Title: NCU02477, Ribosome biogenesis protein Sqt1 in Neurospora crassa [Q7SG87]

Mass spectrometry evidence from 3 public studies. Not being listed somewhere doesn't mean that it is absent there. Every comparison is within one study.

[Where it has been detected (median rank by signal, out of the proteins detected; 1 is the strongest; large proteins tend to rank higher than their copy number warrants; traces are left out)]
mycelium; #1700 of 3600 (1 study)
cultured cells; #1700 of 3200 (2 studies, 1500 to 1900)
conidia; #1900 of 3600 (1 study)